**Methanococcus maripaludis nadE (NH(3)-dependent NAD(+) synthetase)**

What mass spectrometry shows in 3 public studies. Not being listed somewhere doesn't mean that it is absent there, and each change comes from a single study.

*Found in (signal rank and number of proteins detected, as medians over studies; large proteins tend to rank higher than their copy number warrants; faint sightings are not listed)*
  cultured cells | no. 390 of 730 (3 studies, 340 to 570)
  cultured cells (Methanococcus maripaludis with Desulfovibrio vulgaris) | no. 1700 of 3000 (1 study)

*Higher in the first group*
  HR2 coculture sample 300 vs ancestral coculture — syntrophic coculture of Methanococcus maripaludis and Desulfovibrio vulgaris — 1.8-fold (n=5)
  HR2 coculture sample 1000 vs ancestral coculture — syntrophic coculture of Methanococcus maripaludis and Desulfovibrio vulgaris — 1.6-fold (n=5)